Title: Sus scrofa PQBP1 Polyglutamine binding protein 1

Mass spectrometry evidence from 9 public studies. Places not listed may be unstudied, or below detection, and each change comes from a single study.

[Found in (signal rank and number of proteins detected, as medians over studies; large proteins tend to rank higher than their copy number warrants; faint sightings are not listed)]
  longissimus dorsi muscle: rank 1400 of 5100 (1 study)
  liver: rank 1900 of 5600 (1 study)
  lung: rank 1900 of 4600 (1 study)
  pancreatic ductal organoids: rank 2700 of 8300 (1 study)
  endometrium: rank 2400 of 5100 (1 study)
  airway leukocytes: rank 1700 of 2400 (1 study)
  pancreas: rank 3200 of 6500 (2 studies, 3000 to 3500)
  left atrium: rank 3500 of 5200 (1 study)

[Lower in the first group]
  6 months vs 0 months old, large-body Lijiang pigs — longissimus dorsi muscle of large-body Lijiang pigs — 1.7x (n=3)